== cra, Catabolite repressor/activator, Escherichia coli [P0ACP1] ==

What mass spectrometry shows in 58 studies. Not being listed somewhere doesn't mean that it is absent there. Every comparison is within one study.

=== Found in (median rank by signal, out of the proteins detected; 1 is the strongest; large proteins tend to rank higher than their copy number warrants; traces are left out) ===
cultured cells (Escherichia coli with Piromyces finnis) | rank 370 of 1600 (1 study)
cultured cells (Escherichia coli with Eggerthella lenta) | rank 640 of 1300 (1 study)
cultured cells | rank 840 of 1900 (49 studies, middle half 620 to 1000)
adhered cells | rank 640 of 950 (1 study)
cultured cells (Escherichia coli with Escherichia virus T7) | rank 1200 of 2700 (1 study)
biofilm | rank 1100 of 2100 (2 studies, 840 to 1300)
cultured cells (Escherichia coli with Escherichia phage hildybeyeler) | rank 1100 of 2400 (1 study)

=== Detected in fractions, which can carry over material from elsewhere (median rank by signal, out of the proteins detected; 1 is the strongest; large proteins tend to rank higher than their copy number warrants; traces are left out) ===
cultured cells, insoluble fraction | rank 230 of 1100 (1 study)
cultured cells, soluble high molecular weight fraction | rank 480 of 1800 (1 study)
cultured cells, protein aggregates | rank 700 of 2400 (1 study)

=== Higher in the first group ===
OOPS interphase (protein-RNA adducts) from UV-cross-linked Escherichia coli K-12 DH5α cells grown in M9LB medium | early stationary phase vs exponential phase | 1.5× (n=3)
OOPS interphase (protein-RNA adducts) from UV-cross-linked Escherichia coli cells | RNase digestion vs no RNase | 3.8× (n=4)
engineered formatotrophic Escherichia coli K4 strains | K4M* strain vs K4e parental strain | 1.5× (n=3)

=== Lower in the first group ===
Escherichia coli K-12 cells growing in LB | 90 min outgrowth vs stationary phase (0 min) | 1.8× (n=2)
Escherichia coli BW25113 cells grown anaerobically in LB with nitrate | 2,2'-dipyridyl (iron chelation) vs no chelator, in tusA deletion | 1.7× (n=3)

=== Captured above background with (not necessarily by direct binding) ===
soluble lysate of Escherichia coli on Ni-NTA columns | Resc4 pull-down vs column without bait | 7.8× (n=2)
pull-downs from Escherichia coli MG1655 lysate with His-tag immobilized DXPS | DXPS pull-down vs blank control | 22× (n=3, technical repeats)